Polar metabolites identified in feces of untreated C57BL/6 mice

Fecal pellets were collected from male C57BL/6 mice at the start of a time-course study, before any intervention. Later in the study the mice received the cephalosporin ceftriaxone in their drinking water and were then gavaged with vancomycin-resistant Enterococcus faecium. These baseline samples therefore represent an undisturbed mouse gut. Polar extracts were analysed by hydrophilic interaction chromatography with positive-mode tandem mass spectrometry, and compounds were named by matching fragment spectra to reference libraries.

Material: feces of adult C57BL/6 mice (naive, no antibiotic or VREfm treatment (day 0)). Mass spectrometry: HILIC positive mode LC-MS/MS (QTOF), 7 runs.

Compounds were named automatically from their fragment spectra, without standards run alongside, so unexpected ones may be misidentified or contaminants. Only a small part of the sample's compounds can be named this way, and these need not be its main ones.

Adenine	identified in 7 of 7 runs
Adenosine	identified in 7 of 7 runs
Arginine	identified in 7 of 7 runs
Choline	identified in 7 of 7 runs
Citrulline	identified in 7 of 7 runs
Creatine	identified in 7 of 7 runs
Deoxycarnitine	identified in 7 of 7 runs
Glutamic acid	identified in 7 of 7 runs
Glycerophosphocholine	identified in 7 of 7 runs
Hypoxanthine	identified in 7 of 7 runs
Methionine	identified in 7 of 7 runs
Pantothenic acid	identified in 7 of 7 runs
Phenylalanine	identified in 7 of 7 runs
Pyridoxine	identified in 7 of 7 runs
Thiamine	identified in 7 of 7 runs
GABA	identified in 6 of 7 runs
Histamine	identified in 6 of 7 runs
Nicotinic acid	identified in 6 of 7 runs
N6,N6,N6-Trimethyllysine	identified in 5 of 7 runs
Nicotinamide riboside	identified in 4 of 7 runs
Tyrosine	identified in 4 of 7 runs
3-Aminoisobutanoic acid	identified in 3 of 7 runs
4-Guanidinobutanoic acid	identified in 3 of 7 runs
7-Methylguanine	identified in 2 of 7 runs
Fructosyl-lysine	identified in 2 of 7 runs
N-Acetylputrescine	identified in 2 of 7 runs

The identified compounds are mostly amino acids and their derivatives (arginine, citrulline, glutamate, creatine), purine bases and nucleosides (adenine, adenosine, hypoxanthine), and B vitamins such as thiamine, pyridoxine, pantothenic acid and nicotinic acid, some of which probably come from the chow. Several, including GABA, histamine, 4-guanidinobutanoic acid and N-acetylputrescine, are typical products of bacterial amino acid metabolism in the gut. The runs are repeat samples from a small number of co-housed mice in three cages, not independent animals. Library matching names only a small subset of features, so a compound that is not detected here may still be present.